Gly-Leu

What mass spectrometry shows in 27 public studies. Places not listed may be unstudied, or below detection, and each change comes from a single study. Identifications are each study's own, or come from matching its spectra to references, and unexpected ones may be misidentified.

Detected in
  blood serum (Homo sapiens) [3 studies]
  blood plasma (Mus musculus) [2 studies]
  feces (Mus musculus) [2 studies]
  cecal contents (Mus musculus) [2 studies]
  liver (Mus musculus) [2 studies]
  liver (Rattus norvegicus) [2 studies]
  larva (Danio rerio) [1 study]
  latex (Hevea brasiliensis) [1 study]
  prostate (Homo sapiens) [1 study]
  HOG cells (Homo sapiens) [1 study]
  neutrophils (Homo sapiens) [1 study]
  MDA-MB-231 cells (Homo sapiens) [1 study]
  HEK293T cells (Homo sapiens) [1 study]
  urine (Homo sapiens) [1 study]
  liver (Macaca fascicularis) [1 study]
  hepatic portal vein serum (Macaca fascicularis) [1 study]
  cecal contents (Mesocricetus auratus) [1 study]
  gut (Mus musculus) [1 study]
  feces (Mus musculus with Bacteroides acidifaciens) [1 study]
  feces (Mus musculus with Clostridia) [1 study]
  feces (Mus musculus with Escherichia coli) [1 study]
  brown adipose tissue (Mus musculus) [1 study]
  cecum (Mus musculus) [1 study]
  cecum (Mus musculus with microbial community) [1 study]
  3T3-L1 cells (Mus musculus) [1 study]
  adult female worms (Schistosoma mansoni) [1 study]
  gut (microbial community with Mus musculus) [1 study]
  small intestine contents (microbial community with Mus musculus) [1 study]
  cecal contents (microbial community with Mus musculus) [1 study]
  feces (microbial community with Homo sapiens) [1 study]

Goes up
  DSS colitis (1.5% DSS for 5 days) vs control — cecal contents of C57BL/6 mice — 6x (n=5)
  14SM colonization vs germ-free, both on fiber-free diet — cecal contents of BALB/c mice colonized with a 14-member synthetic human gut microbiota vs cecal contents of germ-free BALB/c mice — 2.3x (n=4)
  hSPAR overexpression vs empty vector — human MDA-MB-231 breast cancer cells — 2.5x (n=3)
  hSPAR-C overexpression vs empty vector — human MDA-MB-231 breast cancer cells — 2.1x (n=3)
  prostate cancer vs benign adjacent tissue — prostate tissue from prostate cancer patients vs benign prostate tissue adjacent to prostate cancer from patients — 2x (n=46)

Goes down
  Bacteroides acidifaciens colonization vs germ-free — feces of germ-free C57BL/6 mice — 2.4x (n=4)
  Escherichia coli colonization vs germ-free — feces of germ-free C57BL/6 mice — 2.3x (n=3)
  ndufs2-/- vs wild type — whole 7-day-old zebrafish larvae — 2.5x (n=3)
  neonatal bisphenol A vs vehicle exposure, both fed Western-style diet in adulthood — liver of adult male Sprague Dawley rats fed a Western-style diet — 1.8x (n=5)
  3% D-allulose diet vs control diet — liver of male Wistar rats — 1.7x (n=6)